**Drosophila melanogaster MIP14966p (CG14762-RA)**

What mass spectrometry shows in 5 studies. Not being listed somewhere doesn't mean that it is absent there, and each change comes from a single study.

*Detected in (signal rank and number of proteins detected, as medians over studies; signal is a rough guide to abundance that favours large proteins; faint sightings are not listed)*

• head: #380 of 5800 (2 studies, 370 to 390)
• larva: #2600 of 5000 (1 study)
• prepupa: #3100 of 6900 (1 study)

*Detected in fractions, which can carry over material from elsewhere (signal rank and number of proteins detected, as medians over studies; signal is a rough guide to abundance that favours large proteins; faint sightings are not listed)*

• brain, mitochondria: #170 of 2000 (1 study)

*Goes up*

• whole third instar Drosophila melanogaster larvae | POLγ exonuclease-deficient mtDNA mutator vs tamas wild-type control | 2.3-fold (n=4)